# INMT (Indolethylamine N-methyltransferase), Homo sapiens

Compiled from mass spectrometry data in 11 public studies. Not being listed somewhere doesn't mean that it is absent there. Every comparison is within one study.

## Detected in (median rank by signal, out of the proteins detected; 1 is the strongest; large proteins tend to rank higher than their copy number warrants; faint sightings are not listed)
thrombus [no. 1300 of 2300 (1 study)]
right atrium [no. 2300 of 5200 (1 study)]
thoracic aorta [no. 2700 of 6800 (1 study)]
infrarenal aorta [no. 1600 of 2300 (1 study)]
adrenal gland [no. 2300 of 3600 (1 study)]
nasal mucosa [no. 2600 of 4000 (1 study)]
MRC-5 cells [no. 3600 of 5900 (1 study)]
pancreatic tumor [no. 4300 of 7600 (1 study)]
kidney [no. 4100 of 6400 (1 study)]
valve interstitial cells [no. 4500 of 7600 (1 study)]

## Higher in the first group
induced hepatocytes differentiated from human iPSCs in culture vs human induced pluripotent stem cells; induced hepatocytes vs iPSCs, both control: quantified only in iHep control (n=5)